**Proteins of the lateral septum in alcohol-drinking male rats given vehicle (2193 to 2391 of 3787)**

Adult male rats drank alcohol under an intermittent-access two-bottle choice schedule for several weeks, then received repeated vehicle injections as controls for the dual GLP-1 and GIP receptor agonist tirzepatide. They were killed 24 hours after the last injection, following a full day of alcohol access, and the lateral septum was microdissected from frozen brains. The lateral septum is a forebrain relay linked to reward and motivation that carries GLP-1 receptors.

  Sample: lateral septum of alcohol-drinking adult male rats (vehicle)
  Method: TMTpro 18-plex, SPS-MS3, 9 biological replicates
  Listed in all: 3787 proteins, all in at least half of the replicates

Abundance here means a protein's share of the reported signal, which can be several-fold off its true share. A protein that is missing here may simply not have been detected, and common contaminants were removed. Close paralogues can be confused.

Gene	Accession	Amount (ppm)
Wdr45	Q5U2Y0	81
Mtm1	Q6AXQ4	81
Ube2f	Q5U203	81
Prmt3	O70467	81
Acot8	Q8VHK0	81
Hsd17b11	Q6AYS8	81
Myg1	Q641W2	81
Lman1	Q62902	80
Stx8	Q9Z2Q7	80
Kyat3	Q58FK9	80
Nubp1	Q5I0L4	80
Scyl1	Q5M9F8	80
Serpinb1a	Q4G075	80
Pon2	Q6AXM8	80
Cd44	P26051	80
Slc4a8	Q6RVG2	80
F2	P18292	80
Ufm1	Q5BJP3	80
Dzank1	D4A039	80
Dync2h1	Q9JJ79	80
Raf1	P11345	80
Trappc13	Q5M887	79
Apoa1	P04639	79
Cacng3	Q8VHX0	79
P01835	P01835	79
Babam1	Q5XIJ6	79
Cpped1	Q66H71	79
C9	Q62930	79
Ubl3	Q5BJT2	78
Qrsl1	Q5FWT5	78
Ndufs6	P52504	78
Zc3h14	Q7TMD5	78
Esyt1	Q9Z1X1	78
Hmgcs2	P22791	78
Pi4kb	O08561	78
Unc5a	O08721	78
Hspb1	P42930	78
Rundc3b	Q3B7K9	78
Brcc3	B2RYM5	78
Ttc3	D3ZSP7	78
Galns	Q32KJ6	77
Kcna4	P15385	77
Rras	D3Z8L7	77
Ddt	P80254	77
Apba2	O35431	77
Hcn2	Q9JKA9	77
Wbp11	Q5PQQ2	77
Ric8a	Q80ZG1	77
Rbfox2	A1A5R1	77
Pyroxd2	Q68FT3	77
M6pr	Q6AY20	77
H3-3b	P84245	77
Prps2	P09330	76
Pde4a	P54748	76
Psph	Q5M819	76
Pde12	Q6AXQ5	76
Dpy19l1	D4AD75	76
Ociad1	Q5XIG4	76
Mindy1	Q5BJQ2	76
Trappc2l	B2RYU6	76
Ap3m1	P53676	76
Uqcrq	Q7TQ16	76
Stk24	B0LT89	76
Pik3cb	Q9Z1L0	76
Apba1	O35430	75
Eif2b4	Q63186	75
Crip2	P36201	75
Gnal	P38406	75
Snrpc	D3ZCL3	75
Itga7	Q63258	75
Trip12	F1LP64	75
Mecr	Q9Z311	75
Cdk11b	P46892	75
Rbmxrtl	P84586	75
Aldh1a2	Q63639	75
Shc3	O70143	75
Them6	Q5XIE1	75
Nrp1	Q9QWJ9	75
Fam210a	Q5XIJ4	75
Cbr4	Q7TS56	75
Cdv3	Q5XIM5	75
Ppm1b	P35815	75
Ferry3	D4A770	75
Nup85	Q4QQS8	74
Mvd	Q62967	74
Spats2l	Q5U2T3	74
Hsdl1	Q4V8B7	74
Pals1	B4F7E7	74
Tmem33	Q9Z142	74
Sv2c	Q9Z2I6	74
Sptlc2	Q3B7D2	74
Rit2	Q5BJQ5	74
Sh3bgrl3	B2RZ27	74
Tubg1	P83888	74
Dipk1b	Q5FVL3	74
Renbp	P51607	74
Slc25a42	P0C546	74
Grk3	P26819	74
Vps36	P0C0A2	73
Adam10	Q10743	73
Selenop	P25236	73
Syt6	Q62746	73
Prp4k	Q5RKH1	73
Cep41	Q4KM37	73
Poglut3	Q566E5	73
Gabra2	P23576	73
Nxf1	O88984	73
Rpl36	P39032	73
Hnrnph2	Q6AY09	73
Eif1a	Q6VV72	73
Abcf3	Q66H39	73
Pcdh8	D3ZE55	72
Acadm	P08503	72
Pten	O54857	72
Kcna1	P10499	72
Kif1c	O35787	72
Rab27a	P23640	72
Grik2	P42260	72
Dcakd	Q6AY55	72
Trpv2	Q9WUD2	72
Epha7	P54759	72
Chat	P32738	72
Chmp5	Q4QQV8	72
Ascc3	F1LPQ2	72
Nudcd2	Q5M823	72
Arpp19	Q712U5	71
Pdcd4	Q9JID1	71
Acp2	P20611	71
Fgd4	O88387	71
Igsf21	M0RAS4	71
Mark3	Q8VHF0	71
Slc39a7	Q6MGB4	71
Mrpl9	Q641X9	71
Akr1e2	Q5U1Y4	71
Mib2	Q68LP1	71
Serpini1	Q9JLD2	70
Ubac1	Q5XIR9	70
Epm2a	Q91XQ2	70
Phldb1	Q63312	70
Polb	P06766	70
Celsr2	Q9QYP2	70
Rusf1	Q499P8	70
Dhcr7	Q9Z2Z8	70
Stx6	Q63635	70
Acvr1b	P80202	70
Gatm	P50442	70
Calu	O35783	70
Ddx4	Q64060	69
Golga5	Q3ZU82	69
Lzts3	Q8K1Q4	69
Q6LED0	Q6LED0	69
Slc7a5	Q63016	69
Fam131b	Q568Z1	69
Cog6	Q68FP9	69
Snx15	Q4V896	69
Dynlrb1	P62628	69
As3mt	Q8VHT6	69
Celf1	Q4QQT3	69
Trim9	Q91ZY8	69
Brinp1	Q925T8	69
Mob1a	Q3T1J9	69
Ndufaf7	Q5XI79	69
Dars2	Q3KRD0	69
Slc25a19	Q6AYL0	69
Ndufv3	Q6PCU8	69
Dhrs4	Q8VID1	68
Mrpl37	Q6AXT0	68
Rae1	Q3SWS8	68
Usp54	Q6IE24	68
Cpsf7	Q5XI29	68
Amigo1	Q80ZD7	68
Casp3	P55213	68
Fbxo6	Q923V4	68
Grm1	P23385	68
Gnai3	P08753	68
Hmga1	Q8K585	68
Acan	P07897	68
Txndc9	Q8K581	67
Gfra1	Q62997	67
Bckdk	Q00972	67
Phka1	Q64649	67
Borcs6	Q66H43	67
Uqcc2	B5DFN3	67
Src	Q9WUD9	67
Rps14	P13471	66
Selenow	P63301	66
Prxl2b	D3ZVR7	66
Csrp2	Q62908	66
Timm8a	Q9WVA1	66
Gjb1	P08033	66
Nxph1	Q63366	66
Dvl1	Q9WVB9	66
Cyb5r2	Q6AY12	66
Faf2	Q5BK32	66
Slc29a2	O54699	66
Dpyd	O89000	66
Ogfrl1	Q4KLH3	66
Eif2b1	Q64270	66
Wdr5	Q498M4	65